TG 16:0_16:1_18:3

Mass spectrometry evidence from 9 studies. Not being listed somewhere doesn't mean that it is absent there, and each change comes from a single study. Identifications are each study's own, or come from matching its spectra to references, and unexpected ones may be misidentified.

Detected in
• liver (Mus musculus) [3 studies]
• blood plasma (Homo sapiens) [2 studies]
• skeletal muscle (Danio rerio) [1 study]
• dedifferentiated liposarcoma cells (Homo sapiens) [1 study]
• bone (Homo sapiens) [1 study]
• white adipose tissue (Homo sapiens) [1 study]